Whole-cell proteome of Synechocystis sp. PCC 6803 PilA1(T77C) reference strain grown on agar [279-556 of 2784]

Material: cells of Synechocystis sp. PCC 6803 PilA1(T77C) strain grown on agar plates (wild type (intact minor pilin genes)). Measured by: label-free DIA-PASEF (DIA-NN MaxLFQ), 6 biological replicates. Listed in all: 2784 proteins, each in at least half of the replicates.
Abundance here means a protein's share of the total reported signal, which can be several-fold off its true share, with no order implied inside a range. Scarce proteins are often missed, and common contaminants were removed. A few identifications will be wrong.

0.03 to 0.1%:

| id | protein |
| --- | --- |
| acnB | Aconitate hydratase B |
| argB | Acetylglutamate kinase |
| argC | N-acetyl-gamma-glutamyl-phosphate reductase |
| argD | Acetylornithine aminotransferase |
| argJ | Arginine biosynthesis bifunctional protein ArgJ |
| argZ | Bifunctional arginine dihydrolase/ornithine cyclodeaminase ArgZ |
| aroC | Chorismate synthase |
| asnS | Asparagine--tRNA ligase |
| aspC | Aspartate aminotransferase |
| aspS | Aspartate--tRNA(Asp/Asn) ligase |
| carA | Carbamoyl phosphate synthase small chain |
| carB | Carbamoyl phosphate synthase large chain |
| ccaA | Carbonic anhydrase |
| chlI | Magnesium-chelatase subunit ChlI |
| chr1_105061 |  |
| chr1_143957 |  |
| chr1_232675 |  |
| chr1_236975 |  |
| chr1_27317 |  |
| chr1_89481 |  |
| chr1_9090 |  |
| chr1_98110 |  |
| clpB2 | Chaperone protein ClpB 2 |
| comB | Probable 2-phosphosulfolactate phosphatase |
| cpcS1 | Chromophore lyase CpcS/CpeS 1 |
| cpcT | Chromophore lyase CpcT/CpeT |
| cphA | Cyanophycin synthetase |
| cphB | Cyanophycinase |
| ctaD | Cytochrome c oxidase subunit 1 |
| cysC | Probable adenylyl-sulfate kinase |
| dapF | Diaminopimelate epimerase |
| dapL | LL-diaminopimelate aminotransferase |
| dfa1 | Diflavin flavoprotein A 1 |
| dnaN | Beta sliding clamp |
| fabF | 3-oxoacyl-[acyl-carrier-protein] synthase 2 |
| fbp | Fructose-1,6-bisphosphatase class 1 |
| fda | Fructose-bisphosphate aldolase class 1 |
| flpA | Protein FLAP1 homolog A |
| folE | GTP cyclohydrolase 1 |
| ftsH2 | ATP-dependent zinc metalloprotease FtsH 2 |
| ftsH3 | ATP-dependent zinc metalloprotease FtsH 3 |
| ftsZ | Cell division protein FtsZ |
| gabD | Probable succinate-semialdehyde dehydrogenase [NADP(+)] |
| gatA | Glutamyl-tRNA(Gln) amidotransferase subunit A |
| gatB | Aspartyl/glutamyl-tRNA(Asn/Gln) amidotransferase subunit B |
| ggpS | Glucosylglycerol-phosphate synthase |
| glgA1 | Glycogen synthase 1 |
| glgA2 | Probable glycogen synthase 2 |
| glgB | 1,4-alpha-glucan branching enzyme GlgB |
| gltA | Citrate synthase |
| gltB | Ferredoxin-dependent glutamate synthase 1 |
| gltS | Ferredoxin-dependent glutamate synthase 2 |
| glyS | Glycine--tRNA ligase beta subunit |
| gpx1 | Hydroperoxy fatty acid reductase gpx1 |
| gpx2 | Hydroperoxy fatty acid reductase Gpx2 |
| gshB | Glutathione synthetase |
| guaA | GMP synthase [glutamine-hydrolyzing] |
| gyrA | DNA gyrase subunit A |
| gyrB | DNA gyrase subunit B |
| hemH | Ferrochelatase |
| hisD | Histidinol dehydrogenase |
| ileS | Isoleucine--tRNA ligase |
| ilvE | Probable branched-chain-amino-acid aminotransferase |
| ilvH | Acetolactate synthase small subunit |
| infB | Translation initiation factor IF-2 |
| infC | Translation initiation factor IF-3 |
| ispG | 4-hydroxy-3-methylbut-2-en-1-yl diphosphate synthase (ferredoxin) |
| kdpA | Potassium-transporting ATPase potassium-binding subunit |
| leuA | 2-isopropylmalate synthase |
| leuB | 3-isopropylmalate dehydrogenase |
| leuC | 3-isopropylmalate dehydratase large subunit |
| leuS | Leucine--tRNA ligase |
| minD | Septum site-determining protein MinD |
| mscL | Large-conductance mechanosensitive channel |
| mtnA | Methylthioribose-1-phosphate isomerase |
| mtnP | S-methyl-5'-thioadenosine phosphorylase |
| ndhF | NAD(P)H-quinone oxidoreductase chain 5 |
| ndhI | NAD(P)H-quinone oxidoreductase subunit I |
| ndhJ | NAD(P)H-quinone oxidoreductase subunit J |
| ndhK1 | NAD(P)H-quinone oxidoreductase subunit K 1 |
| ndhN | NAD(P)H-quinone oxidoreductase subunit N |
| nrtB | Nitrate import permease protein NrtB |
| nrtC | Nitrate import ATP-binding protein NrtC |
| nusB | Transcription antitermination protein NusB |
| nusG | Transcription termination/antitermination protein NusG |
| pbsA1 | Heme oxygenase 1 |
| petJ | Cytochrome c6 |
| pgi | Glucose-6-phosphate isomerase |
| phaA | Acetyl-CoA acetyltransferase |
| phaC | Poly(3-hydroxyalkanoate) polymerase subunit PhaC |
| phaE | Poly(3-hydroxyalkanoate) polymerase subunit PhaE |
| pheT | Phenylalanine--tRNA ligase beta subunit |
| ppc | Phosphoenolpyruvate carboxylase |
| ppk | Polyphosphate kinase |
| prs | Ribose-phosphate pyrophosphokinase |
| psbP | CyanoP |
| pstB3 | Phosphate import ATP-binding protein PstB 3 |
| purA | Adenylosuccinate synthetase |
| purB | Adenylosuccinate lyase |
| purC | Phosphoribosylaminoimidazole-succinocarboxamide synthase |
| purL | Phosphoribosylformylglycinamidine synthase subunit PurL |
| purM | Phosphoribosylformylglycinamidine cyclo-ligase |
| pyk1 | Pyruvate kinase 1 |
| pyk2 | Pyruvate kinase 2 |
| pyrE | Orotate phosphoribosyltransferase |
| pyrH | Uridylate kinase |
| pyrR | Bifunctional protein PyrR |
| raf1 | RuBisCO accumulation factor 1 |
| rbcR | Probable RuBisCO transcriptional regulator |
| rpe | Ribulose-phosphate 3-epimerase |
| rplJ | Large ribosomal subunit protein uL10 |
| rplQ | Large ribosomal subunit protein bL17 |
| rpmB | Large ribosomal subunit protein bL28 |
| rpmI | Large ribosomal subunit protein bL35 |
| rpoZ | DNA-directed RNA polymerase subunit omega |
| rps1b | Small ribosomal subunit protein bS1B |
| rpsN | Small ribosomal subunit protein uS14 |
| rpsP | Small ribosomal subunit protein bS16 |
| rpsT | Small ribosomal subunit protein bS20 |
| rre1 | Response regulator Rre1 |
| rub | Rubredoxin |
| serS | Serine--tRNA ligase |
| sir | Sulfite reductase [ferredoxin] |
| sll0038 | PatA subfamily |
| sll0039 | CheY subfamily |
| sll0064 | Sll0064 protein |
| sll0067 |  |
| sll0103 | Uncharacterized protein sll0103 |
| sll0108 | Putative ammonium transporter sll0108 |
| sll0160 | Sll0160 protein |
| sll0180 | Sll0180 protein |
| sll0245 |  |
| sll0314 | Sll0314 protein |
| sll0319 | Sll0319 protein |
| sll0320 |  |
| sll0381 | Sll0381 protein |
| sll0395 | phosphoglycerate mutase (2,3-diphosphoglycerate-dependent) |
| sll0422 | Isoaspartyl peptidase/L-asparaginase |
| sll0446 | Sll0446 protein |
| sll0470 | Sll0470 protein |
| sll0681 |  |
| sll0735 | Sll0735 protein |
| sll0749 | Sll0749 protein |
| sll0755 | Putative peroxiredoxin sll0755 |
| sll0887 | Sll0887 protein |
| sll0982 | Uncharacterized thylakoid-associated protein sll0982 |
| sll1033 | Sll1033 protein |
| sll1150 | Sll1150 protein |
| sll1188 | Sll1188 protein |
| sll1212 |  |
| sll1213 |  |
| sll1218 |  |
| sll1220 | Potential NAD-reducing hydrogenase subunit |
| sll1221 |  |
| sll1226 |  |
| sll1233 | Sll1233 protein |
| sll1239 | Sll1239 protein |
| sll1298 | Putative carboxymethylenebutenolidase |
| sll1306 | Sll1306 protein |
| sll1388 | Universal stress protein Sll1388 |
| sll1390 | Sll1390 protein |
| sll1453 |  |
| sll1483 | Protein sll1483 |
| sll1491 | Uncharacterized WD repeat-containing protein sll1491 |
| sll1526 | Uncharacterized protein sll1526 |
| sll1533 |  |
| sll1545 |  |
| sll1561 |  |
| sll1663 | Sll1663 protein |
| sll1680 | peptide-methionine (R)-S-oxide reductase |
| sll1688 |  |
| sll1694 |  |
| sll1702 | Ycf51-like protein |
| sll1757 | Sll1757 protein |
| sll1769 | Thylakoid protein sll1769 |
| sll1783 | Uncharacterized protein sll1783 |
| sll1895 | Uncharacterized protein sll1895 |
| sll1961 | Sll1961 protein |
| sll5034 | Sll5034 protein |
| slr0013 | Slr0013 protein |
| slr0039 | Uncharacterized protein slr0039 |
| slr0049 | Carboxyaminopropylagmatine dehydrogenase |
| slr0058 | Slr0058 protein |
| slr0063 |  |
| slr0064 | Putative RNA methyltransferase slr0064 |
| slr0073 | Sensory transduction histidine kinase |
| slr0144 | Slr0144 protein |
| slr0146 | Slr0146 protein |
| slr0149 | Slr0149 protein |
| slr0161 |  |
| slr0171 |  |
| slr0233 | Thioredoxin-like protein slr0233 |
| slr0237 |  |
| slr0374 | Uncharacterized AAA domain-containing protein ycf46 |
| slr0376 | Slr0376 protein |
| slr0431 | Slr0431 protein |
| slr0435 |  |
| slr0447 |  |
| slr0476 | Slr0476 protein |
| slr0600 | Slr0600 protein |
| slr0606 | Slr0606 protein |
| slr0607 | Slr0607 protein |
| slr0645 | Slr0645 protein |
| slr0677 | Putative biopolymer transport protein ExbB-like 2 |
| slr0695 | Slr0695 protein |
| slr0721 |  |
| slr0743 |  |
| slr0821 | Putative sulfur carrier protein slr0821 |
| slr0835 |  |
| slr0841 | Slr0841 protein |
| slr0848 | Slr0848 protein |
| slr0876 | Slr0876 protein |
| slr0898 |  |
| slr0909 | Slr0909 protein |
| slr0942 | Aldo/keto reductase slr0942 |
| slr1044 |  |
| slr1106 |  |
| slr1161 | Slr1161 protein |
| slr1220 | Slr1220 protein |
| slr1223 | Epimerase family protein slr1223 |
| slr1240 | Slr1240 protein |
| slr1258 | Slr1258 protein |
| slr1259 | Slr1259 protein |
| slr1274 |  |
| slr1276 | Slr1276 protein |
| slr1277 |  |
| slr1322 | Metalloprotease slr1322 |
| slr1334 | Slr1334 protein |
| slr1363 | Slr1363 protein |
| slr1368 |  |
| slr1470 | Slr1470 protein |
| slr1485 | Slr1485 protein |
| slr1506 | Slr1506 protein |
| slr1535 | Slr1535 protein |
| slr1540 | UDP-glucose 4-epimerase |
| slr1590 | Slr1590 protein |
| slr1600 | Slr1600 protein |
| slr1612 | Slr1612 protein |
| slr1617 | Slr1617 protein |
| slr1619 | Slr1619 protein |
| slr1624 | Slr1624 protein |
| slr1666 |  |
| slr1763 | Slr1763 protein |
| slr1768 | Slr1768 protein |
| slr1794 | Slr1794 protein |
| slr1851 | Uncharacterized protein slr1851 |
| slr1853 | Slr1853 protein |
| slr1857 |  |
| slr1908 | Slr1908 protein |
| slr1926 | Slr1926 protein |
| slr1949 | Thylakoid membrane protein slr1949 |
| slr1958 | Slr1958 protein |
| slr2032 |  |
| slr2089 |  |
| slr2123 | D-isomer specific 2-hydroxyacid dehydrogenase family |
| slr5124 | Slr5124 protein |
| slr6012 | Slr6012 protein |
| speA1 | Biosynthetic arginine decarboxylase 1 |
| ssb | Single-stranded DNA-binding protein 1 |
| ssl0242 | Ssl0242 protein |
| ssl0461 | Uncharacterized protein ssl0461 |
| ssl0467 | Ssl0467 protein |
| ssl1918 | Ssl1918 protein |
| ssl2296 | Putative pterin-4-alpha-carbinolamine dehydratase |
| ssl2595 | Ssl2595 protein |
| ssl3291 | Ssl3291 protein |
| ssr0332 | Ssr0332 protein |
| ssr1528 | Ssr1528 protein |
| thiC | Phosphomethylpyrimidine synthase |
| thrC | Threonine synthase |
| thrS | Threonine--tRNA ligase |
| tpiA | Triosephosphate isomerase |
| trpB | Tryptophan synthase beta chain |
| ureC | Urease subunit alpha |
| valS | Valine--tRNA ligase |
| ycf4 | Photosystem I assembly protein Ycf4 |
| ycf48 | Photosystem II assembly lipoprotein Ycf48 |
| yidC | Membrane protein insertase YidC |